# algP, Transcriptional regulatory protein AlgP in Pseudomonas aeruginosa

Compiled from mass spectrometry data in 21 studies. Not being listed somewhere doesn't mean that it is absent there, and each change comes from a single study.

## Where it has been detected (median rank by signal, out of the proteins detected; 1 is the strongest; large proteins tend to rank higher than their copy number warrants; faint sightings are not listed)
• cultured cells (Pseudomonas aeruginosa with Pseudomonas phage phiKZ) | rank 190 of 3000 (2 studies, 160 to 210)
• pellicle biofilm | rank 180 of 1800 (1 study)
• cultured cells | rank 240 of 2700 (17 studies, middle half 150 to 390)
• intracellular in epithelial cells (Pseudomonas aeruginosa with Homo sapiens) | rank 590 of 4200 (1 study)
• cultured cells (Pseudomonas aeruginosa with Pseudomonas phage WCHPA-P1) | rank 830 of 3400 (1 study)

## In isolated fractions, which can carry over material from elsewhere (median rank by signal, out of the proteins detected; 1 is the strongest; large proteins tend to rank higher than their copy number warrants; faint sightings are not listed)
• cultured cells, polyphosphate granule-enriched pellet | rank 24 of 720 (1 study)
• cultured cells, membranes | rank 92 of 3600 (1 study)
• cultured cells, outer membrane | rank 110 of 490 (1 study)
• cultured cells, extracellular vesicles | rank 170 of 1200 (1 study)

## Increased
• Pseudomonas aeruginosa clinical isolate LESB58 grown in cation-adjusted Mueller-Hinton broth | carbenicillin (4 h) vs untreated 4 h control | 1.5× (n=4)

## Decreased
• Pseudomonas aeruginosa UCBPP-PA14 cells in MOPS minimal medium | nutrient-replete growth vs 48 h nitrogen starvation | 4.2× (n=4)